# Acsf2, Medium-chain acyl-CoA ligase ACSF2 mitochondrial, Mesocricetus auratus

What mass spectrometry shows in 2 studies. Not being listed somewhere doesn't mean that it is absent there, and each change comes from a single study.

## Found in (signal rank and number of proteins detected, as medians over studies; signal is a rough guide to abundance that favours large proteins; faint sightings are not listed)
* BHK-21 cells | #540 of 7000 (1 study)
* inferior colliculus | #470 of 5000 (1 study)

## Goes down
* hamster BHK-21 fibroblast cells | 4 °C cold exposure vs 37 °C | 1.7-fold (n=4)